== Plastocyanin (LOC100499708) in Glycine max [C6SVR0] ==

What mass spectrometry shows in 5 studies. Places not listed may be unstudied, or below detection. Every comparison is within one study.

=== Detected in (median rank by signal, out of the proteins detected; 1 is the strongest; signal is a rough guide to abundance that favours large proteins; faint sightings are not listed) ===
* leaf  no. 340 of 1800 (4 studies, 9 to 460)
* root  no. 990 of 5500 (1 study)
* leaf (Glycine max with Tetranychus urticae)  no. 530 of 840 (1 study)

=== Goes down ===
* low phosphate vs high phosphate [first trifoliate leaves of soybean (Williams 82) seedlings grown hydroponically]: 1.6× (n=3)
* flooding (2 days) vs non-flooded, in wild type [roots including hypocotyl of 4-day-old soybean seedlings, cultivar Enrei]: 1.6× (n=3)